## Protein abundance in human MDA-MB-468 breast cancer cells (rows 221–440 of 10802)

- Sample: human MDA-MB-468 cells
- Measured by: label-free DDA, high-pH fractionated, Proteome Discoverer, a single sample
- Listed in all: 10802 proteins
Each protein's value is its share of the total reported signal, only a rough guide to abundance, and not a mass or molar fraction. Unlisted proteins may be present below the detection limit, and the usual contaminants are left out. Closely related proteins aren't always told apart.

| rank | gene | abundance (ppm) |
| --- | --- | --- |
| 221 | RPL10 | 820 |
| 222 | PRPF8 | 810 |
| 223 | GMPS | 810 |
| 224 | RPS25 | 810 |
| 225 | EIF3B | 800 |
| 226 | API5 | 800 |
| 227 | TPI1 | 790 |
| 228 | RPS13 | 790 |
| 229 | MCM3 | 790 |
| 230 | SERPINH1 | 790 |
| 231 | RPL17 | 790 |
| 232 | RRBP1 | 780 |
| 233 | KTN1 | 780 |
| 234 | DSTN | 780 |
| 235 | ALDOA | 780 |
| 236 | VAPA | 780 |
| 237 | DDX1 | 780 |
| 238 | EIF4A3 | 780 |
| 239 | CORO1B | 770 |
| 240 | RPS15A | 770 |
| 241 | MYO6 | 770 |
| 242 | TUFM | 760 |
| 243 | RPL28 | 760 |
| 244 | IPO5 | 750 |
| 245 | HDLBP | 750 |
| 246 | ARHGDIA | 750 |
| 247 | RPS7 | 740 |
| 248 | QARS1 | 740 |
| 249 | CAPN2 | 740 |
| 250 | PRDX5 | 740 |
| 251 | GTF2I | 740 |
| 252 | PRPF19 | 740 |
| 253 | VPS35 | 730 |
| 254 | SSB | 730 |
| 255 | COPB1 | 730 |
| 256 | PAICS | 730 |
| 257 | RPL13 | 730 |
| 258 | GCN1 | 730 |
| 259 | PNP | 730 |
| 260 | DDX46 | 730 |
| 261 | PGM1 | 730 |
| 262 | ANXA5 | 720 |
| 263 | PPP2R1A | 720 |
| 264 | ANXA3 | 720 |
| 265 | PABPC1 | 710 |
| 266 | CAPRIN1 | 710 |
| 267 | AHCY | 710 |
| 268 | SRSF1 | 710 |
| 269 | RPL23 | 710 |
| 270 | S100A11 | 700 |
| 271 | CAND1 | 700 |
| 272 | MYO18A | 700 |
| 273 | HMGB3 | 700 |
| 274 | OAT | 700 |
| 275 | TUBB | 700 |
| 276 | LARS1 | 700 |
| 277 | IMMT | 700 |
| 278 | ATP2A2 | 700 |
| 279 | CAD | 690 |
| 280 | ATIC | 690 |
| 281 | RPLP2 | 690 |
| 282 | MACROH2A1 | 690 |
| 283 | CTNND1 | 680 |
| 284 | SF3B2 | 680 |
| 285 | HINT1 | 680 |
| 286 | RPL24 | 680 |
| 287 | ALDH7A1 | 670 |
| 288 | CSTB | 670 |
| 289 | HNRNPD | 670 |
| 290 | DDB1 | 670 |
| 291 | HUWE1 | 670 |
| 292 | MARS1 | 670 |
| 293 | PSMA7 | 670 |
| 294 | HNRNPA1 | 670 |
| 295 | SEPTIN2 | 670 |
| 296 | HADHA | 670 |
| 297 | HNRNPUL1 | 660 |
| 298 | SOD1 | 660 |
| 299 | PABPC4 | 660 |
| 300 | ACTR3 | 660 |
| 301 | RAB7A | 660 |
| 302 | RPL36 | 660 |
| 303 | XPO1 | 660 |
| 304 | PDCD6IP | 660 |
| 305 | SLC12A2 | 650 |
| 306 | USP14 | 650 |
| 307 | STAT1 | 650 |
| 308 | HADHB | 650 |
| 309 | PGAM1 | 650 |
| 310 | UGP2 | 650 |
| 311 | EIF3I | 640 |
| 312 | ALDH1A3 | 640 |
| 313 | CKAP5 | 640 |
| 314 | CONT_sp | 640 |
| 315 | PLIN3 | 630 |
| 316 | MACF1 | 630 |
| 317 | MCM6 | 630 |
| 318 | RPS20 | 630 |
| 319 | GFPT1 | 630 |
| 320 | TXNDC5 | 620 |
| 321 | G3BP1 | 620 |
| 322 | HSD17B4 | 620 |
| 323 | RCC2 | 620 |
| 324 | RTCB | 620 |
| 325 | PSME1 | 620 |
| 326 | PTGES3 | 610 |
| 327 | AK2 | 610 |
| 328 | CAST | 610 |
| 329 | PSMA5 | 610 |
| 330 | DDX21 | 610 |
| 331 | RPL9 | 610 |
| 332 | PSMC2 | 610 |
| 333 | DPYSL2 | 610 |
| 334 | ACAT2 | 610 |
| 335 | RPS16 | 600 |
| 336 | NAMPT | 600 |
| 337 | PRDX2 | 600 |
| 338 | RUVBL2 | 600 |
| 339 | MCM4 | 600 |
| 340 | TNKS1BP1 | 600 |
| 341 | RPL30 | 600 |
| 342 | PARK7 | 600 |
| 343 | SET | 600 |
| 344 | ALDH18A1 | 600 |
| 345 | NUDC | 600 |
| 346 | RPL19 | 590 |
| 347 | MCM7 | 590 |
| 348 | YWHAB | 590 |
| 349 | STAT3 | 590 |
| 350 | OLA1 | 590 |
| 351 | SRSF7 | 580 |
| 352 | DIAPH1 | 580 |
| 353 | RANBP1 | 580 |
| 354 | RPS12 | 580 |
| 355 | EIF4G2 | 580 |
| 356 | GOT1 | 570 |
| 357 | PGRMC1 | 570 |
| 358 | RPS26 | 570 |
| 359 | AIMP1 | 570 |
| 360 | CAPZB | 570 |
| 361 | COPB2 | 570 |
| 362 | FBL | 570 |
| 363 | MAT2A | 570 |
| 364 | PSMA6 | 560 |
| 365 | UBR4 | 560 |
| 366 | HMGB2 | 560 |
| 367 | SYNE2 | 560 |
| 368 | MAP4 | 560 |
| 369 | EIF3C | 560 |
| 370 | EPHX1 | 560 |
| 371 | FAM50A | 550 |
| 372 | PSMD1 | 550 |
| 373 | SEPTIN7 | 550 |
| 374 | TRAP1 | 550 |
| 375 | LMAN2 | 550 |
| 376 | ACTR2 | 550 |
| 377 | RPS5 | 550 |
| 378 | ABCF1 | 550 |
| 379 | EMD | 550 |
| 380 | SMC1A | 550 |
| 381 | FKBP4 | 540 |
| 382 | ATP6V1A | 540 |
| 383 | EFTUD2 | 540 |
| 384 | TXN | 540 |
| 385 | SDHA | 540 |
| 386 | EIF5B | 540 |
| 387 | CSDE1 | 530 |
| 388 | RPL22 | 530 |
| 389 | DEK | 530 |
| 390 | ECH1 | 530 |
| 391 | SKIC3 | 530 |
| 392 | RBM14 | 530 |
| 393 | PLS3 | 530 |
| 394 | PHB2 | 530 |
| 395 | ARPC2 | 530 |
| 396 | RPL23A | 530 |
| 397 | CRYZ | 530 |
| 398 | RPL35A | 530 |
| 399 | MYH14 | 520 |
| 400 | SARS1 | 520 |
| 401 | RNH1 | 520 |
| 402 | RPL32 | 520 |
| 403 | HNRNPH1 | 510 |
| 404 | PFKP | 510 |
| 405 | CAPNS1 | 510 |
| 406 | RBBP4 | 510 |
| 407 | FEN1 | 510 |
| 408 | TOP1 | 510 |
| 409 | FUS | 510 |
| 410 | EHD1 | 510 |
| 411 | CBX3 | 500 |
| 412 | EFHD1 | 500 |
| 413 | RPL13A | 500 |
| 414 | RPS10 | 500 |
| 415 | CHD4 | 500 |
| 416 | DDOST | 500 |
| 417 | SRRM2 | 500 |
| 418 | STRAP | 500 |
| 419 | CAPG | 500 |
| 420 | RPL27A | 500 |
| 421 | RPL11 | 490 |
| 422 | MCM2 | 490 |
| 423 | HNRNPR | 490 |
| 424 | PSMD11 | 490 |
| 425 | RPN2 | 490 |
| 426 | PSMC6 | 490 |
| 427 | DPP3 | 490 |
| 428 | PTBP1 | 490 |
| 429 | PSMC3 | 490 |
| 430 | UBA2 | 490 |
| 431 | TPP2 | 490 |
| 432 | ALDH9A1 | 480 |
| 433 | IARS2 | 480 |
| 434 | KIF5B | 480 |
| 435 | RPL27 | 480 |
| 436 | NPEPPS | 480 |
| 437 | NARS1 | 480 |
| 438 | PRMT1 | 480 |
| 439 | RPL21 | 480 |
| 440 | CALU | 480 |